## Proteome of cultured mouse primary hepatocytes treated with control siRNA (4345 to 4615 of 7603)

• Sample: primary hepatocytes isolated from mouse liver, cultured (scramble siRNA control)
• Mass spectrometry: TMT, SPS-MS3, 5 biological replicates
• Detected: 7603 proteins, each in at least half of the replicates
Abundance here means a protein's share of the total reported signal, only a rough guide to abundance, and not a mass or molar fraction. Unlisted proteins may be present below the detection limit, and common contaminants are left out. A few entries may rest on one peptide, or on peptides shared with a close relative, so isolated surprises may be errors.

| gene name | description | amount (ppm) |
| --- | --- | --- |
| Psmb10 | Proteasome subunit beta type-10 | 32 |
| Tnfaip1 | BTB/POZ domain-containing adapter for CUL3-mediated RhoA degradation protein 2 | 32 |
| Tmem258 | Dolichyl-diphosphooligosaccharide--protein glycosyltransferase subunit TMEM258 | 32 |
| Itm2b | Integral membrane protein 2B | 32 |
| Oas1a | 2'-5'-oligoadenylate synthase 1A | 32 |
| Mark3 | MAP/microtubule affinity-regulating kinase 3 | 32 |
| Grb14 | Growth factor receptor-bound protein 14 | 32 |
| Lifr | Leukemia inhibitory factor receptor | 32 |
| Psme3ip1 | PSME3-interacting protein | 32 |
| Arhgef40 | Rho guanine nucleotide exchange factor 40 | 32 |
| Myadm | Myeloid-associated differentiation marker | 32 |
| Polb | DNA polymerase beta | 32 |
| Brd3 | Bromodomain-containing protein 3 | 32 |
| Mief1 | Mitochondrial dynamics protein MID51 | 32 |
| B3gat3 | Galactosylgalactosylxylosylprotein 3-beta-glucuronosyltransferase 3 | 32 |
| Pqbp1 | Polyglutamine-binding protein 1 | 32 |
| Edem2 | ER degradation-enhancing alpha-mannosidase-like protein 2 | 32 |
| Adam9 | Disintegrin and metalloproteinase domain-containing protein 9 | 32 |
| Fetub | Fetuin-B | 32 |
| Taf6 | Transcription initiation factor TFIID subunit 6 | 32 |
| Ecd | Protein ecdysoneless homolog | 32 |
| Nup62 | Nuclear pore glycoprotein p62 | 32 |
| Lztfl1 | Leucine zipper transcription factor-like protein 1 | 32 |
| Ppp1r13l | RelA-associated inhibitor | 32 |
| Wdr45 | WD repeat domain phosphoinositide-interacting protein 4 | 32 |
| Rassf8 | Ras association domain-containing protein 8 | 32 |
| Aqp1 | Aquaporin-1 | 32 |
| Nap1l4 | Nucleosome assembly protein 1-like 4 | 32 |
| Atp9b | Phospholipid-transporting ATPase | 32 |
| Tango2 | Transport and Golgi organization 2 homolog | 32 |
| Atp6v0c | V-type proton ATPase 16 kDa proteolipid subunit c | 32 |
| Sbno1 | Protein strawberry notch homolog 1 | 32 |
| Arhgef7 | Rho guanine nucleotide exchange factor 7 | 32 |
| Kif3b | Kinesin-like protein KIF3B | 32 |
| Plpp3 | Phospholipid phosphatase 3 | 32 |
| Grb7 | Growth factor receptor-bound protein 7 | 32 |
| Dicer1 | Endoribonuclease Dicer | 32 |
| Mtr | Methionine synthase | 32 |
| Msto1 | Protein misato homolog 1 | 32 |
| Dennd10 | DENN domain-containing protein 10 | 32 |
| Abt1 | Activator of basal transcription 1 | 32 |
| Gle1 | mRNA export factor GLE1 | 32 |
| mt-Nd2 | NADH-ubiquinone oxidoreductase chain 2 | 32 |
| Anks1a | Ankyrin repeat and SAM domain-containing protein 1A | 32 |
| Ercc2 | General transcription and DNA repair factor IIH helicase subunit XPD | 32 |
| Prorsd1 | Prolyl-tRNA synthetase associated domain-containing protein 1 | 32 |
| Smndc1 | Survival of motor neuron-related-splicing factor 30 | 32 |
| Rsrc1 | Serine/Arginine-related protein 53 | 32 |
| Prmt3 | Protein arginine N-methyltransferase 3 | 32 |
| Cybc1 | Cytochrome b-245 chaperone 1 | 31 |
| C1s1 | Complement C1s-1 subcomponent | 31 |
| Dido1 | Death-inducer obliterator 1 | 31 |
| Eef1e1 | Eukaryotic translation elongation factor 1 epsilon-1 | 31 |
| Eef1akmt1 | EEF1A lysine methyltransferase 1 | 31 |
| Ppp3cb | Serine/threonine-protein phosphatase 2B catalytic subunit beta isoform | 31 |
| Ranbp9 | Ran-binding protein 9 | 31 |
| Sarg | Specifically androgen-regulated gene protein | 31 |
| Gna12 | Guanine nucleotide-binding protein subunit alpha-12 | 31 |
| Znrd2 | Protein ZNRD2 | 31 |
| Ndc1 | Nucleoporin NDC1 | 31 |
| Ubl5 | Ubiquitin-like protein 5 | 31 |
| Cpped1 | Serine/threonine-protein phosphatase CPPED1 | 31 |
| Toe1 | Target of EGR1 protein 1 | 31 |
| Ipo11 | Importin-11 | 31 |
| Lipt2 | Octanoyl-[acyl-carrier-protein]:protein N-octanoyltransferase LIPT2, mitochondrial | 31 |
| Septin11 | Septin-11 | 31 |
| Znhit6 | Box C/D snoRNA protein 1 | 31 |
| C1galt1c1 | C1GALT1-specific chaperone 1 | 31 |
| Tasor2 | Protein TASOR 2 | 31 |
| Mpp7 | MAGUK p55 subfamily member 7 | 31 |
| Gbp9 | Guanylate-binding protein 9 | 31 |
| Angptl4 | Angiopoietin-related protein 4 | 31 |
| Parg | Poly(ADP-ribose) glycohydrolase | 31 |
| Phactr4 | Phosphatase and actin regulator 4 | 31 |
| Kcmf1 | E3 ubiquitin-protein ligase KCMF1 | 31 |
| Hspa14 | Heat shock 70 kDa protein 14 | 31 |
| Smurf2 | E3 ubiquitin-protein ligase SMURF2 | 31 |
| Dhx33 | ATP-dependent RNA helicase DHX33 | 31 |
| Mlst8 | Target of rapamycin complex subunit LST8 | 31 |
| Wdr83 | WD repeat domain-containing protein 83 | 31 |
| Ssrp1 | FACT complex subunit SSRP1 | 31 |
| Add3 | Gamma-adducin | 31 |
| Actr8 | Actin-related protein 8 | 31 |
| Dmap1 | DNA methyltransferase 1-associated protein 1 | 31 |
| Elovl5 | Very long chain fatty acid elongase 5 | 31 |
| Raf1 | RAF proto-oncogene serine/threonine-protein kinase | 31 |
| Ddhd1 | Phospholipase DDHD1 | 31 |
| Helb | DNA helicase B | 31 |
| Anapc4 | Anaphase-promoting complex subunit 4 | 31 |
| Csnk1e | Casein kinase I isoform epsilon | 31 |
| F7 | Coagulation factor VII | 31 |
| Rmc1 | Regulator of MON1-CCZ1 complex | 31 |
| Fis1 | Mitochondrial fission 1 protein | 31 |
| Smim12 | Small integral membrane protein 12 | 31 |
| Rapgef4 | Rap guanine nucleotide exchange factor 4 | 31 |
| Med16 | Mediator of RNA polymerase II transcription subunit 16 | 31 |
| Tm4sf4 | Transmembrane 4 L6 family member 4 | 31 |
| Ntan1 | Protein N-terminal asparagine amidohydrolase | 31 |
| Reps1 | RalBP1-associated Eps domain-containing protein 1 | 31 |
| Dcun1d5 | DCN1-like protein 5 | 31 |
| Mterf3 | Transcription termination factor 3, mitochondrial | 31 |
| Dyrk1a | Dual specificity tyrosine-phosphorylation-regulated kinase 1A | 31 |
| Mtmr9 | Myotubularin-related protein 9 | 31 |
| Slc16a10 | Monocarboxylate transporter 10 | 30 |
| Tmem59 | Transmembrane protein 59 | 30 |
| Znf706 | Zinc finger protein 706 | 30 |
| Dohh | Deoxyhypusine hydroxylase | 30 |
| Msh2 | DNA mismatch repair protein Msh2 | 30 |
| Wdr44 | WD repeat-containing protein 44 | 30 |
| Fpgs | Folylpolyglutamate synthase, mitochondrial | 30 |
| Srfbp1 | Serum response factor-binding protein 1 | 30 |
| Cand2 | Cullin-associated NEDD8-dissociated protein 2 | 30 |
| Lipe | Hormone-sensitive lipase | 30 |
| Sh3bgrl3 | SH3 domain-binding glutamic acid-rich-like protein 3 | 30 |
| Tbc1d24 | TBC1 domain family member 24 | 30 |
| Anapc1 | Anaphase-promoting complex subunit 1 | 30 |
| Rragd | Ras-related GTP-binding protein D | 30 |
| Eed | Polycomb protein EED | 30 |
| St3gal1 | CMP-N-acetylneuraminate-beta-galactosamide-alpha-2,3-sialyltransferase 1 | 30 |
| P3h1 | Prolyl 3-hydroxylase 1 | 30 |
| Tax1bp3 | Tax1-binding protein 3 | 30 |
| Gsk3b | Glycogen synthase kinase-3 beta | 30 |
| Gm16286 | Predicted gene 16286 | 30 |
| Trmt112 | Multifunctional methyltransferase subunit TRM112-like protein | 30 |
| Fkbp9 | Peptidyl-prolyl cis-trans isomerase FKBP9 | 30 |
| Rgl3 | Ral guanine nucleotide dissociation stimulator-like 3 | 30 |
| Gadd45gip1 | Large ribosomal subunit protein mL64 | 30 |
| Klhdc7a | Kelch domain-containing protein 7A | 30 |
| Lsm12 | Protein LSM12 | 30 |
| Elmod2 | ELMO domain-containing protein 2 | 30 |
| Ppm1l | Protein phosphatase 1L | 30 |
| Ralgapa1 | Ral GTPase-activating protein subunit alpha-1 | 30 |
| Cldn3 | Claudin-3 | 30 |
| G6pc1 | Glucose-6-phosphatase catalytic subunit 1 | 30 |
| Tmem38b | Trimeric intracellular cation channel type B | 30 |
| Slc25a40 | Mitochondrial glutathione transporter SLC25A40 | 30 |
| Pus1 | Pseudouridylate synthase 1 homolog | 30 |
| Gabpa | GA-binding protein alpha chain | 30 |
| Masp2 | Mannan-binding lectin serine protease 2 | 30 |
| Bnip3l | BCL2/adenovirus E1B 19 kDa protein-interacting protein 3-like | 30 |
| Prkcd | Protein kinase C delta type | 30 |
| Ceacam1 | Cell adhesion molecule CEACAM1 | 30 |
| Rap2b | Ras-related protein Rap-2b | 30 |
| Fn3k | Fructosamine-3-kinase | 30 |
| 2310061I04Rik | RIKEN cDNA 2310061I04 gene | 30 |
| Iws1 | Protein IWS1 homolog | 30 |
| Ints4 | Integrator complex subunit 4 | 30 |
| Mbd2 | Methyl-CpG-binding domain protein 2 | 30 |
| Alkbh3 | Alpha-ketoglutarate-dependent dioxygenase alkB homolog 3 | 30 |
| Scyl3 | Protein-associating with the carboxyl-terminal domain of ezrin | 30 |
| Abtb2 | Ankyrin repeat and BTB/POZ domain-containing protein 2 | 30 |
| Igkc | Immunoglobulin kappa constant | 30 |
| Cldnd1 | Claudin domain-containing protein 1 | 30 |
| Polr3d | DNA-directed RNA polymerase III subunit RPC4 | 30 |
| Abca8a | ABC-type organic anion transporter ABCA8A | 30 |
| Snrnp27 | U4/U6.U5 small nuclear ribonucleoprotein 27 kDa protein | 30 |
| Fgl1 | Fibrinogen-like protein 1 | 30 |
| Setd2 | Histone-lysine N-methyltransferase SETD2 | 30 |
| Dhx16 | DEAH (Asp-Glu-Ala-His) box polypeptide 16 | 30 |
| Pomp | Proteasome maturation protein | 30 |
| Il1rap | Interleukin-1 receptor accessory protein | 30 |
| Ints10 | Integrator complex subunit 10 | 30 |
| Mif4gd | MIF4G domain-containing protein | 30 |
| Coq10a | Coenzyme Q10A | 30 |
| Gatad2b | Transcriptional repressor p66-beta | 30 |
| Bloc1s1 | Biogenesis of lysosome-related organelles complex 1 subunit 1 | 30 |
| Prmt8 | Protein arginine N-methyltransferase 8 | 30 |
| Cggbp1 | CGG triplet repeat-binding protein 1 | 30 |
| Tbl1xr1 | F-box-like/WD repeat-containing protein TBL1XR1 | 29 |
| Dennd6a | Protein DENND6A | 29 |
| Aff4 | AF4/FMR2 family member 4 | 29 |
| Avl9 | Late secretory pathway protein AVL9 homolog | 29 |
| Rufy2 | RUN and FYVE domain-containing protein 2 | 29 |
| Trappc6b | Trafficking protein particle complex subunit 6B | 29 |
| Dpcd | Protein DPCD | 29 |
| Pdf | Peptide deformylase, mitochondrial | 29 |
| Xiap | E3 ubiquitin-protein ligase XIAP | 29 |
| Card19 | Caspase recruitment domain-containing protein 19 | 29 |
| Znf830 | Zinc finger protein 830 | 29 |
| Mrps14 | Small ribosomal subunit protein uS14m | 29 |
| Itga6 | Integrin alpha-6 | 29 |
| Coq2 | 4-hydroxybenzoate polyprenyltransferase, mitochondrial | 29 |
| S100a11 | Protein S100-A11 | 29 |
| Isca1 | Iron-sulfur cluster assembly 1 homolog, mitochondrial | 29 |
| Q99KU6 | Bombesin receptor-activated protein C6orf89 homolog | 29 |
| Adck1 | AarF domain-containing protein kinase 1 | 29 |
| Sik3 | Serine/threonine-protein kinase SIK3 | 29 |
| Suco | SUN domain-containing ossification factor | 29 |
| Uba7 | Ubiquitin-like modifier-activating enzyme 7 | 29 |
| Iqsec1 | IQ motif and SEC7 domain-containing protein 1 | 29 |
| Poglut1 | Protein O-glucosyltransferase 1 | 29 |
| Znf800 | Zinc finger protein 800 | 29 |
| Chd7 | Chromodomain-helicase-DNA-binding protein 7 | 29 |
| Rhoa | Transforming protein RhoA | 29 |
| Impact | Protein IMPACT | 29 |
| Zcchc2 | Zinc finger CCHC domain-containing protein 2 | 29 |
| Selenow | Selenoprotein W | 29 |
| Lancl2 | LanC-like protein 2 | 29 |
| Ift74 | Intraflagellar transport protein 74 homolog | 29 |
| Nat8f5 | Probable N-acetyltransferase family 8 member 5 | 29 |
| Hras | GTPase HRas | 29 |
| Ggact | Gamma-glutamylaminecyclotransferase | 29 |
| Mkrn2 | E3 ubiquitin-protein ligase makorin-2 | 29 |
| Sdcbp | Syntenin-1 | 29 |
| Mup14 | Major urinary protein 14 | 29 |
| Mtnd5 | NADH-ubiquinone oxidoreductase chain 5 | 29 |
| Snrpd3 | Small nuclear ribonucleoprotein Sm D3 | 29 |
| Taf10 | Transcription initiation factor TFIID subunit 10 | 29 |
| Itfg2 | KICSTOR complex protein ITFG2 | 29 |
| Ankzf1 | tRNA endonuclease ANKZF1 | 29 |
| Isca2 | Iron-sulfur cluster assembly 2 homolog, mitochondrial | 29 |
| Pir | Pirin | 29 |
| Trio | Triple functional domain protein | 29 |
| Serpinf2 | Alpha-2-antiplasmin | 29 |
| Atad2b | ATPase family, AAA domain-containing 2B | 29 |
| Ttf1 | Transcription termination factor 1 | 29 |
| Dmac2l | ATP synthase subunit s, mitochondrial | 29 |
| Calcoco1 | Calcium-binding and coiled-coil domain-containing protein 1 | 29 |
| Mtfr1l | Mitochondrial fission regulator 1-like | 29 |
| Pomgnt1 | Protein O-linked-mannose beta-1,2-N-acetylglucosaminyltransferase 1 | 29 |
| Isy1 | Pre-mRNA-splicing factor ISY1 homolog | 29 |
| Igfbp4 | Insulin-like growth factor-binding protein 4 | 29 |
| Agpat5 | 1-acyl-sn-glycerol-3-phosphate acyltransferase epsilon | 29 |
| Irf6 | Interferon regulatory factor 6 | 29 |
| Sh3bgrl2 | SH3 domain-binding glutamic acid-rich-like protein 2 | 29 |
| Arsg | Arylsulfatase G | 29 |
| Mettl1 | tRNA (guanine-N(7)-)-methyltransferase | 29 |
| Klkb1 | Plasma kallikrein | 29 |
| Mrpl42 | Large ribosomal subunit protein mL42 | 29 |
| Them6 | Protein THEM6 | 28 |
| Champ1 | Chromosome alignment-maintaining phosphoprotein 1 | 28 |
| Cdc27 | Cell division cycle protein 27 homolog | 28 |
| Naa30 | N-alpha-acetyltransferase 30 | 28 |
| Sccpdh | Saccharopine dehydrogenase-like oxidoreductase | 28 |
| Smn1 | Survival motor neuron protein | 28 |
| Rab13 | Ras-related protein Rab-13 | 28 |
| Dnaja4 | DnaJ homolog subfamily A member 4 | 28 |
| Stk4 | Serine/threonine-protein kinase 4 | 28 |
| Cmc2 | COX assembly mitochondrial protein 2 homolog | 28 |
| Arid2 | AT-rich interactive domain-containing protein 2 | 28 |
| Smim7 | Small integral membrane protein 7 | 28 |
| Agfg2 | Arf-GAP domain and FG repeat-containing protein 2 | 28 |
| Osbpl2 | Oxysterol-binding protein-related protein 2 | 28 |
| Slco1a4 | Solute carrier organic anion transporter family member 1A4 | 28 |
| Ampd3 | AMP deaminase 3 | 28 |
| Smarcad1 | SWI/SNF-related matrix-associated actin-dependent regulator of chromatin subfamily A containing DEAD/H box 1 | 28 |
| Fcsk | L-fucose kinase | 28 |
| Uprt | Uracil phosphoribosyltransferase homolog | 28 |
| Rabep2 | Rab GTPase-binding effector protein 2 | 28 |
| Sidt2 | SID1 transmembrane family member 2 | 28 |
| Smyd2 | N-lysine methyltransferase SMYD2 | 28 |
| B4galt1 | Beta-1,4-galactosyltransferase 1 | 28 |
| Cgrrf1 | Cell growth regulator with RING finger domain protein 1 | 28 |
| Q9D9H8 | Mitochondrial protein C2orf69 homolog | 28 |
| Ano6 | Anoctamin-6 | 28 |
| Spats2l | SPATS2-like protein | 28 |
| Vta1 | Vacuolar protein sorting-associated protein VTA1 homolog | 28 |
| Cd14 | Monocyte differentiation antigen CD14 | 28 |
| Rtp4 | Receptor-transporting protein 4 | 28 |
| Dpf2 | Zinc finger protein ubi-d4 | 28 |
| Slc16a2 | Monocarboxylate transporter 8 | 28 |
| Commd4 | COMM domain-containing protein 4 | 28 |
| Zfyve26 | Zinc finger FYVE domain-containing protein 26 | 28 |
| Cdk7 | Cyclin-dependent kinase 7 | 28 |
| Myo10 | Unconventional myosin-X | 28 |
| Ptbp2 | Polypyrimidine tract-binding protein 2 | 28 |
| Herc6 | E3 ISG15--protein ligase Herc6 | 28 |
| Tmem87b | Transmembrane protein 87B | 28 |
| C9 | Complement component C9 | 28 |
| Tpst2 | Protein-tyrosine sulfotransferase 2 | 28 |
| Gpatch1 | G patch domain-containing protein 1 | 28 |